# Proteins from human HEK293T cell lysate captured by chromatosomes with unmodified linker histone H1.2 compared with empty beads (1 to 294 of 589)

Chromatosomes were built by adding recombinant, unmodified linker histone H1.2 to nucleosomes assembled from recombinant core histones. The nucleosomal DNA carries a desthiobiotin tag and extra linker DNA on both sides. The particles were immobilised on streptavidin beads and incubated with HEK293T cell lysate, and bound proteins were eluted with biotin. Beads without any bait were processed in parallel as the background control.

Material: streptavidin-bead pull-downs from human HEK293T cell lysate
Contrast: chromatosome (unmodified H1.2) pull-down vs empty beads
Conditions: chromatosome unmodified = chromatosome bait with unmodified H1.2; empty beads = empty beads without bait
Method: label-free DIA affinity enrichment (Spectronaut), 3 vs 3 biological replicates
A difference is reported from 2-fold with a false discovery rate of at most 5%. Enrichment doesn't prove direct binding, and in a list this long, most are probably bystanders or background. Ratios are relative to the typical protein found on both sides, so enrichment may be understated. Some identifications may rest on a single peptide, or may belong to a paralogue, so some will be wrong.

Of 1388 proteins tested, 589 were enriched.

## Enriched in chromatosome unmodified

| gene | protein id | name | fold |
| --- | --- | --- | --- |
| MSH2 | P43246 | DNA mismatch repair protein Msh2 | 240× |
| THYN1 | Q9P016 | Thymocyte nuclear protein 1 | 130× |
| PARP2 | Q9UGN5 | Poly [ADP-ribose] polymerase 2 | 110× |
| CHD1L | Q86WJ1 | Chromodomain-helicase-DNA-binding protein 1-like | 110× |
| SUB1 | P53999 | Activated RNA polymerase II transcriptional coactivator p15 | 110× |
| H1-3 | P16402 | Histone H1.3 | 100× |
| ACD | Q96AP0 | Adrenocortical dysplasia protein homolog | 86× |
| SSBP1 | Q04837 | Single-stranded DNA-binding protein, mitochondrial | 86× |
| MSH6 | P52701 | DNA mismatch repair protein Msh6 | 80× |
| HMGN2 | P05204 | Non-histone chromosomal protein HMG-17 | 78× |
| H1-4 | P10412 | Histone H1.4 | 73× |
| POLR3E | Q9NVU0 | DNA-directed RNA polymerase III subunit RPC5 | 72× |
| HMGN5 | P82970 | High mobility group nucleosome-binding domain-containing protein 5 | 72× |
| H1-10 | Q92522 | Histone H1.10 | 71× |
| HMGB3 | O15347 | High mobility group protein B3 | 63× |
| CDC27 | P30260 | Cell division cycle protein 27 homolog | 61× |
| POLR3D | P05423 | DNA-directed RNA polymerase III subunit RPC4 | 56× |
| HMGA1 | P17096 | High mobility group protein HMG-I/HMG-Y | 53× |
| H1-0 | P07305 | Histone H1.0 | 46× |
| POLR3F | Q9H1D9 | DNA-directed RNA polymerase III subunit RPC6 | 43× |
| PSMC2 | P35998 | 26S proteasome regulatory subunit 7 | 42× |
| RPA2 | P15927 | Replication protein A 32 kDa subunit | 41× |
| POLR3C | Q9BUI4 | DNA-directed RNA polymerase III subunit RPC3 | 40× |
| MST1L | Q2TV78 | Putative macrophage stimulating 1-like protein | 40× |
| RPA1 | P27694 | Replication protein A 70 kDa DNA-binding subunit | 39× |
| HMGB2 | P26583 | High mobility group protein B2 | 38× |
| RPA3 | P35244 | Replication protein A 14 kDa subunit | 38× |
| APOBEC3C | Q9NRW3 | DNA dC->dU-editing enzyme APOBEC-3C | 37× |
| CDX2 | Q99626 | Homeobox protein CDX-2 | 33× |
| HLTF | Q14527 | Helicase-like transcription factor | 32× |
| PARP1 | P09874 | Poly [ADP-ribose] polymerase 1 | 31× |
| POLR3G | O15318 | DNA-directed RNA polymerase III subunit RPC7 | 31× |
| HMGB1 | P09429 | High mobility group protein B1 | 31× |
| BANF1 | O75531 | Barrier-to-autointegration factor | 31× |
| PKM | P14618 | Pyruvate kinase PKM | 30× |
| XRCC1 | P18887 | DNA repair protein XRCC1 | 30× |
| RECQL | P46063 | ATP-dependent DNA helicase Q1 | 29× |
| POLR3A | O14802 | DNA-directed RNA polymerase III subunit RPC1 | 29× |
| RCC1 | P18754 | Regulator of chromosome condensation | 29× |
| VRK1 | Q99986 | Serine/threonine-protein kinase VRK1 | 29× |
| HNRNPD | Q14103 | Heterogeneous nuclear ribonucleoprotein D0 | 28× |
| DNMT1 | P26358 | DNA (cytosine-5)-methyltransferase 1 | 26× |
| RCC2 | Q9P258 | Protein RCC2 | 26× |
| DDX11 | Q96FC9 | ATP-dependent DNA helicase DDX11 | 25× |
| LIG3 | P49916 | DNA ligase 3 | 24× |
| PHF14 | O94880 | PHD finger protein 14 | 24× |
| NCL | P19338 | Nucleolin | 22× |
| CRCP | O75575 | DNA-directed RNA polymerase III subunit RPC9 | 22× |
| MDN1 | Q9NU22 | Midasin | 22× |
| NUMA1 | Q14980 | Nuclear mitotic apparatus protein 1 | 22× |
| NFYC | Q13952 | Nuclear transcription factor Y subunit gamma | 20× |
| RAN | P62826 | GTP-binding nuclear protein Ran | 19× |
| PURB | Q96QR8 | Transcriptional regulator protein Pur-beta | 18× |
| UHRF1 | Q96T88 | E3 ubiquitin-protein ligase UHRF1 | 18× |
| CDC20 | Q12834 | Cell division cycle protein 20 homolog | 17× |
| TFAM | Q00059 | Transcription factor A, mitochondrial | 17× |
| TTF2 | Q9UNY4 | Transcription termination factor 2 | 17× |
| POLR3B | Q9NW08 | DNA-directed RNA polymerase III subunit RPC2 | 17× |
| CNBP | P62633 | CCHC-type zinc finger nucleic acid binding protein | 17× |
| DDB1 | Q16531 | DNA damage-binding protein 1 | 17× |
| SEPTIN11 | Q9NVA2 | Septin-11 | 17× |
| POLR1C | O15160 | DNA-directed RNA polymerases I and III subunit RPAC1 | 17× |
| MCM10 | Q7L590 | Protein MCM10 homolog | 16× |
| FEN1 | P39748 | Flap endonuclease 1 | 16× |
| MCTS1 | Q9ULC4 | Malignant T-cell-amplified sequence 1 | 16× |
| RBPJ | Q06330 | Recombining binding protein suppressor of hairless | 15× |
| DPF2 | Q92785 | Zinc finger protein ubi-d4 | 15× |
| CBR1 | P16152 | Carbonyl reductase [NADPH] 1 | 15× |
| SH3PXD2B | A1X283 | SH3 and PX domain-containing protein 2B | 15× |
| PLS3 | P13797 | Plastin-3 | 15× |
| HNRNPAB | Q99729 | Heterogeneous nuclear ribonucleoprotein A/B | 15× |
| MORF4L2 | Q15014 | Mortality factor 4-like protein 2 | 14× |
| EIF5A | P63241 | Eukaryotic translation initiation factor 5A-1 | 14× |
| SUPT4H1 | P63272 | Transcription elongation factor SPT4 | 14× |
| MACROH2A1 | O75367 | Core histone macro-H2A.1 | 14× |
| CLASP2 | O75122 | CLIP-associating protein 2 | 14× |
| DEK | P35659 | Protein DEK | 14× |
| APEX1 | P27695 | DNA repair nuclease/redox regulator APEX1 | 14× |
| ALDH18A1 | P54886 | Delta-1-pyrroline-5-carboxylate synthase | 14× |
| CLASP1 | Q7Z460 | CLIP-associating protein 1 | 13× |
| RCL1 | Q9Y2P8 | RNA 3'-terminal phosphate cyclase-like protein | 13× |
| INTS6 | Q9UL03 | Integrator complex subunit 6 | 13× |
| NAP1L1 | P55209 | Nucleosome assembly protein 1-like 1 | 13× |
| TOP1 | P11387 | DNA topoisomerase 1 | 13× |
| PRDX6 | P30041 | Peroxiredoxin-6 | 13× |
| TERF2 | Q15554 | Telomeric repeat-binding factor 2 | 13× |
| TMED9 | Q9BVK6 | Transmembrane emp24 domain-containing protein 9 | 13× |
| MACROH2A2 | Q9P0M6 | Core histone macro-H2A.2 | 13× |
| RIF1 | Q5UIP0 | Telomere-associated protein RIF1 | 13× |
| POLR1D | P0DPB6 | DNA-directed RNA polymerases I and III subunit RPAC2 | 13× |
| SMARCE1 | Q969G3 | SWI/SNF-related matrix-associated actin-dependent regulator of chromatin subfamily E member 1 | 13× |
| PIN4 | Q9Y237 | Peptidyl-prolyl cis-trans isomerase NIMA-interacting 4 | 12× |
| PSIP1 | O75475 | PC4 and SFRS1-interacting protein | 12× |
| CMAS | Q8NFW8 | N-acylneuraminate cytidylyltransferase | 12× |
| SART3 | Q15020 | Spliceosome associated factor 3, U4/U6 recycling protein | 12× |
| MRM3 | Q9HC36 | rRNA methyltransferase 3, mitochondrial | 12× |
| GLO1 | Q04760 | Lactoylglutathione lyase | 12× |
| INTS3 | Q68E01 | Integrator complex subunit 3 | 12× |
| P3H4 | Q92791 | Endoplasmic reticulum protein SC65 | 12× |
| HELLS | Q9NRZ9 | Lymphoid-specific helicase | 12× |
| SEPTIN9 | Q9UHD8 | Septin-9 | 12× |
| LMNA | P02545 | Prelamin-A/C | 12× |
| HP1BP3 | Q5SSJ5 | Heterochromatin protein 1-binding protein 3 | 11× |
| DHX36 | Q9H2U1 | ATP-dependent DNA/RNA helicase DHX36 | 11× |
| STT3B | Q8TCJ2 | Dolichyl-diphosphooligosaccharide--protein glycosyltransferase subunit STT3B | 11× |
| CBX5 | P45973 | Chromobox protein homolog 5 | 11× |
| GATAD2A | Q86YP4 | Transcriptional repressor p66-alpha | 11× |
| NOC4L | Q9BVI4 | Nucleolar complex protein 4 homolog | 11× |
| H2AC21 | Q8IUE6 | Histone H2A type 2-B | 11× |
| HOXA5 | P20719 | Homeobox protein Hox-A5 | 11× |
| SS18 | Q15532 | Protein SSXT | 11× |
| NUP50 | Q9UKX7 | Nuclear pore complex protein Nup50 | 11× |
| ASF1A | Q9Y294 | Histone chaperone ASF1A | 11× |
| EXOSC8 | Q96B26 | Exosome complex component RRP43 | 11× |
| RFC1 | P35251 | Replication factor C subunit 1 | 10× |
| BAZ1B | Q9UIG0 | Tyrosine-protein kinase BAZ1B | 10× |
| DIS3 | Q9Y2L1 | Exosome complex exonuclease RRP44 | 10× |
| RFC3 | P40938 | Replication factor C subunit 3 | 10× |
| CKAP2 | Q8WWK9 | Cytoskeleton-associated protein 2 | 10× |
| EXOSC5 | Q9NQT4 | Exosome complex component RRP46 | 10× |
| MPHOSPH6 | Q99547 | M-phase phosphoprotein 6 | 10× |
| EXOSC3 | Q9NQT5 | Exosome complex component RRP40 | 10× |
| SUZ12 | Q15022 | Polycomb protein SUZ12 | 9.9× |
| NOL11 | Q9H8H0 | Nucleolar protein 11 | 9.8× |
| HNRNPU | Q00839 | Heterogeneous nuclear ribonucleoprotein U | 9.6× |
| CGGBP1 | Q9UFW8 | CGG triplet repeat-binding protein 1 | 9.5× |
| SRBD1 | Q8N5C6 | S1 RNA-binding domain-containing protein 1 | 9.4× |
| PSMA3 | P25788 | Proteasome subunit alpha type-3 | 9.4× |
| MTA1 | Q13330 | Metastasis-associated protein MTA1 | 9.3× |
| CEP170 | Q5SW79 | Centrosomal protein of 170 kDa | 9.3× |
| H2AC20/H2AC18 | Q16777 | Histone H2A type 2-C | 9.2× |
| WDR5 | P61964 | WD repeat-containing protein 5 | 9.2× |
| ANAPC7 | Q9UJX3 | Anaphase-promoting complex subunit 7 | 9.2× |
| USF1 | P22415 | Upstream stimulatory factor 1 | 9.1× |
| GPATCH1 | Q9BRR8 | G patch domain-containing protein 1 | 9× |
| CWF19L1 | Q69YN2 | CWF19-like protein 1 | 9× |
| DBR1 | Q9UK59 | Lariat debranching enzyme | 9× |
| SEPTIN2 | Q15019 | Septin-2 | 9× |
| ADNP | Q9H2P0 | Activity-dependent neuroprotector homeobox protein | 9× |
| KIF4A | O95239 | Chromosome-associated kinesin KIF4A | 8.9× |
| HSPE1 | P61604 | 10 kDa heat shock protein, mitochondrial | 8.9× |
| LMNB2 | Q03252 | Lamin-B2 | 8.7× |
| DRAP1 | Q14919 | Dr1-associated corepressor | 8.7× |
| EXOSC6 | Q5RKV6 | Exosome complex component MTR3 | 8.6× |
| NAP1L4 | Q99733 | Nucleosome assembly protein 1-like 4 | 8.6× |
| LBR | Q14739 | Delta(14)-sterol reductase LBR | 8.6× |
| H3-3A | P84243 | Histone H3.3 | 8.6× |
| BTRC | Q9Y297 | F-box/WD repeat-containing protein 1A | 8.6× |
| SIN3A | Q96ST3 | Paired amphipathic helix protein Sin3a | 8.6× |
| FOXK1 | P85037 | Forkhead box protein K1 | 8.6× |
| HNRNPDL | O14979 | Heterogeneous nuclear ribonucleoprotein D-like | 8.5× |
| LDHA | P00338 | L-lactate dehydrogenase A chain | 8.4× |
| DNA2 | P51530 | DNA replication ATP-dependent helicase/nuclease DNA2 | 8.4× |
| TIMM13 | Q9Y5L4 | Mitochondrial import inner membrane translocase subunit Tim13 | 8.4× |
| DNAJC9 | Q8WXX5 | DnaJ homolog subfamily C member 9 | 8.3× |
| GATAD2B | Q8WXI9 | Transcriptional repressor p66-beta | 8.3× |
| RIOX2 | Q8IUF8 | Ribosomal oxygenase 2 | 8.2× |
| ALKBH2 | Q6NS38 | DNA oxidative demethylase ALKBH2 | 8.2× |
| SMARCC1 | Q92922 | SWI/SNF complex subunit SMARCC1 | 8.2× |
| NOL9 | Q5SY16 | Polynucleotide 5'-hydroxyl-kinase NOL9 | 8.2× |
| NHEJ1 | Q9H9Q4 | Non-homologous end-joining factor 1 | 8.2× |
| CFL1 | P23528 | Cofilin-1 | 8.1× |

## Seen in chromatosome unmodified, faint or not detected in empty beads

| gene | accession | protein name | replicates detected |
| --- | --- | --- | --- |
| RAC2/RAC3/RAC1 | P15153 | Ras-related C3 botulinum toxin substrate 2 | 3/3 |
| MPG | P29372 | DNA-3-methyladenine glycosylase | 3/3 |
| MGME1 | Q9BQP7 | Mitochondrial genome maintenance exonuclease 1 | 3/3 |
| DDB2 | Q92466 | DNA damage-binding protein 2 | 3/3 |
| C1orf167 | Q5SNV9 | Uncharacterized protein C1orf167 | 3/3 |
| SMARCAL1 | Q9NZC9 | SWI/SNF-related matrix-associated actin-dependent regulator of chromatin subfamily A-like protein 1 | 3/3 |
| XPA | P23025 | DNA repair protein complementing XP-A cells | 3/3 |
| DLGAP5 | Q15398 | Disks large-associated protein 5 | 3/3 |
| ACTG1 | P63261 | Actin, cytoplasmic 2 | 3/3 |
| DENR | O43583 | Density-regulated protein | 3/3 |
| HMGN4 | O00479 | High mobility group nucleosome-binding domain-containing protein 4 | 3/3 |
| ANAPC15 | P60006 | Anaphase-promoting complex subunit 15 | 3/3 |
| POLR3K | Q9Y2Y1 | DNA-directed RNA polymerase III subunit RPC10 | 3/3 |
| USP48 | Q86UV5 | Ubiquitin carboxyl-terminal hydrolase 48 | 3/3 |
| ANAPC16 | Q96DE5 | Anaphase-promoting complex subunit 16 | 3/3 |
| CDC23 | Q9UJX2 | Cell division cycle protein 23 homolog | 3/3 |
| CSE1L | P55060 | Exportin-2 | 3/3 |
| CDC16 | Q13042 | Cell division cycle protein 16 homolog | 3/3 |
| DLX2 | Q07687 | Homeobox protein DLX-2 | 3/3 |
| URI1 | O94763 | Unconventional prefoldin RPB5 interactor 1 | 3/3 |
| USP3 | Q9Y6I4 | Ubiquitin carboxyl-terminal hydrolase 3 | 3/3 |
| PDCL3 | Q9H2J4 | Phosducin-like protein 3 | 3/3 |
| HOXB9 | P17482 | Homeobox protein Hox-B9 | 3/3 |
| NDUFAF7 | Q7L592 | Protein arginine methyltransferase NDUFAF7, mitochondrial | 3/3 |
| HPF1 | Q9NWY4 | Histone PARylation factor 1 | 3/3 |
| NAA40 | Q86UY6 | N-alpha-acetyltransferase 40 | 3/3 |
| CENPX | A8MT69 | Centromere protein X | 3/3 |
| TBP | P20226 | TATA-box-binding protein | 3/3 |
| C1orf174 | Q8IYL3 | UPF0688 protein C1orf174 | 3/3 |
| MACROD1 | Q9BQ69 | ADP-ribose glycohydrolase MACROD1 | 3/3 |
| NEIL2 | Q969S2 | Endonuclease 8-like 2 | 3/3 |
| SAMD1 | Q6SPF0 | Sterile alpha motif domain-containing protein 1 | 3/3 |
| BRIP1 | Q9BX63 | Fanconi anemia group J protein | 3/3 |
| INTS5 | Q6P9B9 | Integrator complex subunit 5 | 3/3 |
| KDM2A | Q9Y2K7 | Lysine-specific demethylase 2A | 3/3 |
| SOX2 | P48431 | Transcription factor SOX-2 | 3/3 |
| EZH2 | Q15910 | Histone-lysine N-methyltransferase EZH2 | 3/3 |
| TDP1 | Q9NUW8 | Tyrosyl-DNA phosphodiesterase 1 | 3/3 |
| NFYA | P23511 | Nuclear transcription factor Y subunit alpha | 3/3 |
| RNF114 | Q9Y508 | E3 ubiquitin-protein ligase RNF114 | 3/3 |
| CHAF1A | Q13111 | Chromatin assembly factor 1 subunit A | 3/3 |
| SRCAP | Q6ZRS2 | Helicase SRCAP | 3/3 |
| HDGFL3 | Q9Y3E1 | Hepatoma-derived growth factor-related protein 3 | 3/3 |
| SMARCA1 | P28370 | SWI/SNF-related matrix-associated actin-dependent regulator of chromatin subfamily A member 1 | 3/3 |
| PDCD5 | O14737 | Programmed cell death protein 5 | 3/3 |
| VPS72 | Q15906 | Vacuolar protein sorting-associated protein 72 homolog | 3/3 |
| CDCA2 | Q69YH5 | Cell division cycle-associated protein 2 | 3/3 |
| ERCC2 | P18074 | General transcription and DNA repair factor IIH helicase subunit XPD | 3/3 |
| INTS12 | Q96CB8 | Integrator complex subunit 12 | 3/3 |
| MANF | P55145 | Mesencephalic astrocyte-derived neurotrophic factor | 3/3 |
| ALDH9A1 | P49189 | 4-trimethylaminobutyraldehyde dehydrogenase | 3/3 |
| HMGN3 | Q15651 | High mobility group nucleosome-binding domain-containing protein 3 | 3/3 |
| TEAD1 | P28347 | Transcriptional enhancer factor TEF-1 | 3/3 |
| CTDSPL2 | Q05D32 | CTD small phosphatase-like protein 2 | 3/3 |
| INTS14 | Q96SY0 | Integrator complex subunit 14 | 3/3 |
| INTS8 | Q75QN2 | Integrator complex subunit 8 | 3/3 |
| RAD23B | P54727 | UV excision repair protein RAD23 homolog B | 3/3 |
| VN1R2 | Q8NFZ6 | Vomeronasal type-1 receptor 2 | 3/3 |
| SCML2 | Q9UQR0 | Sex comb on midleg-like protein 2 | 3/3 |
| MTF2 | Q9Y483 | Metal-response element-binding transcription factor 2 | 3/3 |
| WDR76 | Q9H967 | WD repeat-containing protein 76 | 3/3 |
| CHAMP1 | Q96JM3 | Chromosome alignment-maintaining phosphoprotein 1 | 3/3 |
| POU3F3/POU3F2/POU5F1/… | P20264 | POU domain, class 3, transcription factor 3 | 3/3 |
| NABP1 | Q96AH0 | SOSS complex subunit B2 | 3/3 |
| POT1 | Q9NUX5 | Protection of telomeres protein 1 | 3/3 |
| TEFM | Q96QE5 | Transcription elongation factor, mitochondrial | 3/3 |
| NUCKS1 | Q9H1E3 | Nuclear ubiquitous casein and cyclin-dependent kinase substrate 1 | 3/3 |
| CDC26 | Q8NHZ8 | Anaphase-promoting complex subunit CDC26 | 3/3 |
| STK35 | Q8TDR2 | Serine/threonine-protein kinase 35 | 3/3 |
| GTF3C5 | Q9Y5Q8 | General transcription factor 3C polypeptide 5 | 3/3 |
| RACGAP1 | Q9H0H5 | Rac GTPase-activating protein 1 | 3/3 |
| HOXA10 | P31260 | Homeobox protein Hox-A10 | 3/3 |
| UCHL1 | P09936 | Ubiquitin carboxyl-terminal hydrolase isozyme L1 | 3/3 |
| KIF2C | Q99661 | Kinesin-like protein KIF2C | 3/3 |
| HOXC4 | P09017 | Homeobox protein Hox-C4 | 3/3 |
| RSU1 | Q15404 | Ras suppressor protein 1 | 3/3 |
| RING1 | Q06587 | E3 ubiquitin-protein ligase RING1 | 3/3 |
| BUB1B | O60566 | Mitotic checkpoint serine/threonine-protein kinase BUB1 beta | 3/3 |
| MMS22L | Q6ZRQ5 | Protein MMS22-like | 3/3 |
| FBXO28 | Q9NVF7 | F-box only protein 28 | 3/3 |
| ZNF768 | Q9H5H4 | Zinc finger protein 768 | 3/3 |
| POLR3H | Q9Y535 | DNA-directed RNA polymerase III subunit RPC8 | 3/3 |
| HDGF | P51858 | Hepatoma-derived growth factor | 3/3 |
| NFIB/NFIC/NFIA/… | O00712 | Nuclear factor 1 B-type | 3/3 |
| SIRT6 | Q8N6T7 | NAD-dependent protein deacylase sirtuin-6 | 3/3 |
| L3MBTL3 | Q96JM7 | Lethal(3)malignant brain tumor-like protein 3 | 3/3 |
| MRFAP1 | Q9Y605 | MORF4 family-associated protein 1 | 3/3 |
| ACTR6 | Q9GZN1 | Actin-related protein 6 | 3/3 |
| RAD18 | Q9NS91 | E3 ubiquitin-protein ligase RAD18 | 3/3 |
| KAT7 | O95251 | Histone acetyltransferase KAT7 | 3/3 |
| C5orf24 | Q7Z6I8 | UPF0461 protein C5orf24 | 3/3 |
| MORC3 | Q14149 | MORC family CW-type zinc finger protein 3 | 3/3 |
| ANAPC13 | Q9BS18 | Anaphase-promoting complex subunit 13 | 3/3 |
| INIP | Q9NRY2 | SOSS complex subunit C | 3/3 |
| TEN1 | Q86WV5 | CST complex subunit TEN1 | 3/3 |
| TTLL12 | Q14166 | Tubulin--tyrosine ligase-like protein 12 | 3/3 |
| ILK | Q13418 | Scaffold protein ILK | 3/3 |
| HMG20A | Q9NP66 | High mobility group protein 20A | 3/3 |
| EXO1 | Q9UQ84 | Exonuclease 1 | 3/3 |
| MDH1 | P40925 | Malate dehydrogenase, cytoplasmic | 3/3 |
| WDR74 | Q6RFH5 | WD repeat-containing protein 74 | 3/3 |
| HDGFL2 | Q7Z4V5 | Hepatoma-derived growth factor-related protein 2 | 3/3 |
| PSAT1 | Q9Y617 | Phosphoserine aminotransferase | 3/3 |
| ARID1A | O14497 | AT-rich interactive domain-containing protein 1A | 3/3 |
| CCNA2 | P20248 | Cyclin-A2 | 3/3 |
| WRN | Q14191 | Bifunctional 3'-5' exonuclease/ATP-dependent helicase WRN | 3/3 |
| PIMREG | Q9BSJ6 | Protein PIMREG | 3/3 |
| RMI2 | Q96E14 | RecQ-mediated genome instability protein 2 | 3/3 |
| KCNAB2 | Q13303 | Voltage-gated potassium channel subunit beta-2 | 3/3 |
| MCM6 | Q14566 | DNA replication licensing factor MCM6 | 3/3 |
| BPTF | Q12830 | Nucleosome-remodeling factor subunit BPTF | 3/3 |
| BARD1 | Q99728 | BRCA1-associated RING domain protein 1 | 3/3 |
| STMN1 | P16949 | Stathmin | 3/3 |
| MTHFSD | Q2M296 | Methenyltetrahydrofolate synthase domain-containing protein | 3/3 |
| DNMT3B/DNMT3A | Q9UBC3 | DNA (cytosine-5)-methyltransferase 3B | 3/3 |
| MAP1S | Q66K74 | Microtubule-associated protein 1S | 3/3 |
| ZFP91 | Q96JP5 | E3 ubiquitin-protein ligase ZFP91 | 3/3 |
| CDCA8 | Q53HL2 | Borealin | 3/3 |
| MCM7 | P33993 | DNA replication licensing factor MCM7 | 3/3 |
| ALX4 | Q9H161 | Homeobox protein aristaless-like 4 | 3/3 |
| SEPTIN8 | Q92599 | Septin-8 | 3/3 |
| KLHL15 | Q96M94 | Kelch-like protein 15 | 3/3 |
| DIDO1 | Q9BTC0 | Death-inducer obliterator 1 | 3/3 |
| DIS3L2 | Q8IYB7 | DIS3-like exonuclease 2 | 3/3 |
| RAD54B | Q9Y620 | DNA repair and recombination protein RAD54B | 3/3 |
| NKX2-5 | P52952 | Homeobox protein Nkx-2.5 | 3/3 |
| HOXA13/HOXC13/HOXD13 | P31271 | Homeobox protein Hox-A13 | 3/3 |
| ZNF512 | Q96ME7 | Zinc finger protein 512 | 3/3 |
| ZRANB3 | Q5FWF4 | DNA annealing helicase and endonuclease ZRANB3 | 3/3 |
| TINF2 | Q9BSI4 | TERF1-interacting nuclear factor 2 | 3/3 |
| TXNDC17 | Q9BRA2 | Thioredoxin domain-containing protein 17 | 3/3 |
| NCAPG | Q9BPX3 | Condensin complex subunit 3 | 3/3 |

The enriched proteins are largely chromatin and DNA-repair factors, including MSH2, MSH6, PARP2, CHD1L, RPA2, DDB2, XPA and RNA polymerase III subunits, together with HMG proteins. Most of these also bind nucleosomes that lack H1, so this list mainly describes binders of the nucleosome–DNA particle as a whole. Other endogenous linker histone variants from the lysate (H1.0, H1.3, H1.4, H1.10) are also captured.